Mus musculus ORM1-like protein 1 (Ormdl1)

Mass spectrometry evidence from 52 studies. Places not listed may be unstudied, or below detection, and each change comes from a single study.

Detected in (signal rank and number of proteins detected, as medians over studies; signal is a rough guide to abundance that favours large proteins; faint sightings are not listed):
- Paneth cells | #1500 of 4600 (1 study)
- Paneth cells (Mus musculus with Salmonella enterica) | #1900 of 4600 (1 study)
- bone marrow | #2300 of 6200 (1 study)
- sperm | #1900 of 4200 (1 study)
- IMG microglial cells | #3400 of 7700 (2 studies, 2600 to 4200)
- retina | #3200 of 6700 (2 studies, 2000 to 4300)
- large intestine | #3300 of 7300 (1 study)
- immortalized macrophages | #2800 of 4900 (1 study)
- MutuDC cells | #3300 of 6400 (1 study)
- microglia | #3500 of 7000 (3 studies, 3300 to 6100)
- cardiomyocytes | #3100 of 5500 (1 study)
- pancreas | #3800 of 7400 (2 studies, 2900 to 4700)
- BV-2 cells | #3700 of 7100 (2 studies, 2700 to 4700)
- colon | #4300 of 8800 (1 study)
- hematopoietic progenitor cells | #3800 of 6600 (1 study)
- gonadal adipose tissue | #3800 of 6400 (1 study)
- intestinal epithelial cells | #4100 of 7300 (1 study)
- liver | #3900 of 6600 (13 studies, middle half 3300 to 4400)
- Hepa 1-6 cells | #4300 of 7800 (1 study)
- stomach | #4300 of 7700 (2 studies, 2800 to 5700)
- Th2 cells | #4200 of 7100 (1 study)
- kidney | #4100 of 6700 (3 studies, 3700 to 5700)
- bone marrow-derived macrophages | #4100 of 6300 (3 studies, 3800 to 4500)
- cultured microglia | #4500 of 7000 (1 study)
- gonadal white adipocytes | #4800 of 7600 (1 study)
- cortical neurons | #4600 of 6900 (1 study)
- C2C12 cells | #4800 of 7200 (1 study)
- T cells | #5100 of 7400 (1 study)

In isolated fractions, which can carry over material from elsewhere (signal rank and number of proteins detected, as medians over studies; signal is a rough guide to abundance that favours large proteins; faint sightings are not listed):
- bone marrow, membranes | #2300 of 8500 (1 study)

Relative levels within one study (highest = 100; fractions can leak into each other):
- bone marrow 100, stomach 88, liver 83, spleen 71, down to lung 32
- paw skin 100, dorsal root ganglion 37, dorsal spinal cord 29
- fractions of 4T1 cells: blebbisomes 100, 2800 g pellet 49, motile vesicles 27, large extracellular vesicles 24, down to small extracellular vesicles 3

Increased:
- Myc knockout vs control — splenic follicular B cells from mice, sorted and activated in culture with anti-IgM and IL-4 for 24 h — 2.1x (n=3)
- activated vs naive — primary B cells from mouse lymph nodes — 2.2x (n=3)
- LPS and IL-4 (24 h) vs naive — CD19+ B cells sorted from lymph nodes of adult C57BL/6 mice — 2x (n=3)
- anti-CD40 (40 h) vs naive — B cells purified from lymph nodes of adult C57BL/6 mice — 1.9x (n=3)
- anti-CD40 + IL-4 (40 h) vs naive — B cells purified from lymph nodes of adult C57BL/6 mice — 2x (n=3)
- anti-IgM (40 h) vs naive — B cells purified from lymph nodes of adult C57BL/6 mice — 1.6x (n=3)
- anti-IgM + anti-CD40 + IL-4 (40 h) vs naive — B cells purified from lymph nodes of adult C57BL/6 mice — 1.7x (n=3)
- anti-IgM + IL-4 (40 h) vs naive — B cells purified from lymph nodes of adult C57BL/6 mice — 2.2x (n=3)
- Usp30 knockout vs wild type, IL-2 maintained — in vitro activated cytotoxic T lymphocytes from mouse, maintained in IL-2 — 2.1x (n=4)
- Usp30 knockout vs wild type, both restimulated with anti-CD3 for 4.5 h — in vitro activated cytotoxic T lymphocytes from mouse, maintained in IL-2 — 2.4x (n=4)
- Usp30 knockout vs wild type, both restimulated with anti-CD3 for 4.5 h plus cycloheximide — in vitro activated cytotoxic T lymphocytes from mouse, maintained in IL-2 — 1.9x (n=4)
- 72 h vs 0 h — mouse embryonic stem cell-derived gastruloids — quantified only in 72 h (n=3)
- 96 h vs 0 h — mouse embryonic stem cell-derived gastruloids — quantified only in 96 h (n=3)
- 120 h vs 0 h — mouse embryonic stem cell-derived gastruloids — quantified only in 120 h (n=3)
- valinomycin vs vehicle — mouse NIH-3T3 fibroblasts — quantified only in Valinomycin (n=3)
- hypoxia vs normoxia, wild type — murine T cells — 1.7x (n=4)

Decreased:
- Psme3 siRNA vs control luciferase siRNA — mouse C2C12 myoblast cells — 1.8x (n=2)
- Zbed6 knockout vs wild type — C2C12 mouse myoblast cells — 1.8x
- C26 tumour-bearing cachexia vs PBS control, both vehicle-treated — liver of adult male CD2F1 mice — 2.2x (n=4)
- postnatal day 15 vs day 10 — oocytes isolated from mouse ovaries — 2.4x (n=6)

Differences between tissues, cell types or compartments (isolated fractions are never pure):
- nucleus vs cytosol — mouse neural stem cells — 3.1x higher (n=4)